Title: Protein FAM193B (FAM193B), Homo sapiens

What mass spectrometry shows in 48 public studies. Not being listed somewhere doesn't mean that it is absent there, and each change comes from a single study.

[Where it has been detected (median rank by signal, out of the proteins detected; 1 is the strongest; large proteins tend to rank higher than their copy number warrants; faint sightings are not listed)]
skeletal muscle	#2100 of 5100 (1 study)
THP-1 macrophages	#3200 of 7100 (1 study)
THP-1 macrophages (Homo sapiens with Vaccinia virus)	#3800 of 7200 (1 study)
1321N1 cells	#4800 of 11000 (1 study)
OCI-Ly1 cells	#4100 of 7900 (1 study)
JJN-3 cells	#4600 of 8400 (1 study)
HEK293 Flp-In cells	#4600 of 8400 (1 study)
embryonic stem cells	#4900 of 9300 (2 studies, 4600 to 5200)
induced neurons	#4600 of 8000 (2 studies, 3300 to 5800)
KBM-7 cells	#4500 of 7500 (1 study)
MCF-7 cells	#4600 of 7400 (1 study)
induced pluripotent stem cells	#5100 of 8800 (2 studies, 4700 to 5400)
embryoid bodies	#5400 of 9500 (1 study)
iPSC-derived dopaminergic neurons	#5200 of 8800 (1 study)
IMR-90 cells	#5100 of 8100 (1 study)
Jurkat cells	#5000 of 7700 (1 study)
HEK293 cells	#5100 of 7900 (2 studies, 4700 to 5500)
NCI-H929 cells	#5300 of 8500 (1 study)
K562 cells	#4800 of 6900 (1 study)
BT-549 cells	#5100 of 7500 (1 study)
SH-SY5Y cells	#6000 of 9400 (3 studies, 5300 to 6400)
Flp-In T-REx 293 cells	#5700 of 8300 (1 study)
foreskin fibroblasts	#5900 of 9000 (1 study)
D283 Med cells	#6200 of 9600 (1 study)
Mast97 cells	#6000 of 8700 (1 study)
Merkel cell carcinoma xenograft tumor (Homo sapiens with Mus musculus)	#7100 of 11000 (1 study)
Huh7 cells	#7300 of 11000 (1 study)

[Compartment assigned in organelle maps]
high-density nucleosol, including ribosome	HCC827 cells
stress granule	HEK293 cells

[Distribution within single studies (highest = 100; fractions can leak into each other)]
haematopoietic and lymphoid cancer cell lines 100, prostate cancer cell lines 69, urinary tract cancer cells 64, bone cancer cell lines 61, down to upper aerodigestive tract cancer cell lines 32
LCC2 cells 100, HCC1187 cells 82, MCF7 cells 66, BT-549 cells 54, down to HCC70 cells 39
embryonic stem cells 100, embryoid bodies 89, foreskin fibroblasts 57
embryonic stem cells 100, embryoid bodies 71, foreskin fibroblasts 47
RCH-ACV cells 100, 697 cells 93, RPMI-8402 cells 93, Jurkat cells 81, down to CCRF-CEM cells 26

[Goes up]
EBV infection (2 days) vs uninfected — primary B cells isolated from human peripheral blood and cultured — 1.4-fold (n=3)
EBV infection (4 days) vs uninfected — primary B cells isolated from human peripheral blood and cultured — 1.9-fold (n=3)
EBV infection (7 days) vs uninfected — primary B cells isolated from human peripheral blood and cultured — 2.1-fold (n=3)
EBV infection (14 days) vs uninfected — primary B cells isolated from human peripheral blood and cultured — 2.1-fold (n=3)
EBV infection (28 days) vs uninfected — primary B cells isolated from human peripheral blood and cultured — 1.9-fold (n=3)
E326K GCase overexpression vs empty vector — human Flp-In T-REx HEK293 cells inducibly expressing V5-FLAG-tagged GCase or empty vector — 1.3-fold (n=2)
L444P GCase overexpression vs empty vector — human Flp-In T-REx HEK293 cells inducibly expressing V5-FLAG-tagged GCase or empty vector — 1.3-fold (n=2)
AOX expression in COX6B1 knockout vs COX6B1 knockout — human HEK293 cells — 2.7-fold (n=3)
Ngn2-induced neurons (18 days) vs hiPSCs — human hiPSC-derived Ngn2-induced neurons vs human hiPSCs — 4.4-fold (n=2)
day 11 of differentiation vs day 0 iPSCs — human Ff-I01 iPSCs differentiated into hepatocyte-like cells in 2D culture — 1.6-fold (n=3)
10-fold excess cysteine vs complete medium (24 h) — human K562 cells — 2.6-fold (n=4)
100 nM CG-428 (2 h) vs DMSO — human KM-12 colorectal cancer cells — 1.7-fold (n=3)
MALAT1 knockdown vs negative control — human LM3 hepatocellular carcinoma cells — quantified only in MALAT1 knockdown (n=3)
48 h after enzymatic dissociation vs undissociated monolayer — human induced pluripotent stem cell-derived retinal pigment epithelium monolayers — 1.3-fold (n=3)
10 µM TCBPA vs DMSO (8 days) — in vitro differentiated human SGBS adipocytes — 2.1-fold (n=4)
differentiated vs undifferentiated, wild type — human SH-SY5Y neuroblastoma cells — quantified only in Diff WT (n=3)

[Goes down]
embryoid body differentiation vs undifferentiated stem cells — embryoid bodies differentiated from human HS980 embryonic stem cells vs human HS980 embryonic stem cells — 1.4-fold (n=3)
day 1 vs day 0 of neuronal differentiation — H9 human embryonic stem cells differentiating into induced neurons by NGN2 induction — 1.5-fold (n=2)
day 2 vs day 0 of neuronal differentiation — H9 human embryonic stem cells differentiating into induced neurons by NGN2 induction — 1.4-fold (n=2)
day 4 vs day 0 of neuronal differentiation — H9 human embryonic stem cells differentiating into induced neurons by NGN2 induction — 2.1-fold (n=2)
day 6 vs day 0 of neuronal differentiation — H9 human embryonic stem cells differentiating into induced neurons by NGN2 induction — 1.8-fold (n=2); this study has 3 more such comparisons
day 7 of neuronal differentiation vs undifferentiated iPSCs — human KOLF2.1J iPSCs differentiated into neurons in culture — 1.6-fold (n=5)
day 10 of neuronal differentiation vs undifferentiated iPSCs — human KOLF2.1J iPSCs differentiated into neurons in culture — 2.7-fold (n=5)
day 14 of neuronal differentiation vs undifferentiated iPSCs — human KOLF2.1J iPSCs differentiated into neurons in culture — 3.3-fold (n=5)
day 21 of neuronal differentiation vs undifferentiated iPSCs — human KOLF2.1J iPSCs differentiated into neurons in culture — 4-fold (n=5)
day 28 of neuronal differentiation vs undifferentiated iPSCs — human KOLF2.1J iPSCs differentiated into neurons in culture — 6-fold (n=5)
day 7 of differentiation vs day 0 iPSCs — human Ff-I01 iPSCs differentiated into hepatocyte-like cells in 2D culture — 1.7-fold (n=3)
WEHI-092 (6 h) vs DMSO — human MDA-MB-231 breast cancer cells — 3.2-fold (n=5)
doxycycline-induced CDS2 knockout vs DMSO vehicle — human OMM2.5 uveal melanoma cells expressing Cas9 with a doxycycline-inducible CDS2 sgRNA — 1.4-fold (n=3)
MVA infection (12 h) vs mock-infected (12 h) — PMA-differentiated human THP-1 macrophages — 1.6-fold (n=2)
MVA infection with cytosine arabinoside (12 h) vs mock-infected (12 h) — PMA-differentiated human THP-1 macrophages — 1.6-fold (n=2)

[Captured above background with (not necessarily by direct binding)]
RAF1 catalytic domain-TurboID vs GFP-TurboID, both serum starved for 20 h — streptavidin pull-downs of biotinylated proteins from human cells with doxycycline-inducible TurboID fusions — 2.7-fold (n=3)
GFP-TRIB3 pull-down vs GFP alone — anti-GFP pull-downs from human HEK293T cells transiently expressing GFP-fusion proteins — 6.5-fold (n=3)
GFP-TRIB3 N-terminal deletion pull-down vs GFP alone — anti-GFP pull-downs from human HEK293T cells transiently expressing GFP-fusion proteins — 8-fold (n=3)
wild-type TTP-APEX2 pull-down vs GFP-APEX2 control — streptavidin pull-downs of APEX2-labelled proteins from doxycycline-induced human HEK293T cells expressing APEX2 fusion constructs — 2.7-fold (n=3)
TTP zinc-finger mutant-APEX2 pull-down vs GFP-APEX2 control — streptavidin pull-downs of APEX2-labelled proteins from doxycycline-induced human HEK293T cells expressing APEX2 fusion constructs — 2-fold (n=3)
wild-type ZFP36L1-APEX2 pull-down vs GFP-APEX2 control — streptavidin pull-downs of APEX2-labelled proteins from human HEK293T cells expressing APEX2 fusion constructs — 2.2-fold (n=3)

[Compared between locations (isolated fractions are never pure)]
foreskin fibroblasts vs H9 embryonic stem cells — Homo sapiens — 1.7-fold lower (n=3)
foreskin fibroblasts vs HS980 embryonic stem cells — Homo sapiens — 2.1-fold lower (n=3)

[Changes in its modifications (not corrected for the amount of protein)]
S730 phosphorylation (Q96PV7): 30 min anti-IgM stimulation vs unstimulated, both with DMSO solvent — human BL-2 Burkitt lymphoma cells — 1.5-fold lower (n=2)
S730 phosphorylation (Q96PV7): 10% serum (10 min) vs untreated — human DLD-1 cells — 2.5-fold lower (n=4)
S785 phosphorylation (Q96PV7): 30 min anti-IgM stimulation vs unstimulated, both with DMSO solvent — human BL-2 Burkitt lymphoma cells — 2-fold higher (n=2)
S785 phosphorylation (Q96PV7): 10% serum (10 min) vs untreated — human BT-474 cells — 1.6-fold higher (n=4)
S785 phosphorylation (Q96PV7): 10% serum (10 min) vs untreated — human cardiac myocytes (HCM) in culture — 1.9-fold higher (n=4)
S785 phosphorylation (Q96PV7): 10% serum (10 min) vs untreated — human DLD-1 cells — 3.5-fold higher (n=4)
S785 phosphorylation (Q96PV7): 10% serum (10 min) vs untreated — human ML-1 cells — 2.3-fold higher (n=4)
S785 phosphorylation (Q96PV7): 8 days vs 0 min of differentiation — human pluripotent stem cells differentiating into cerebral organoids — 1.5-fold lower (n=4)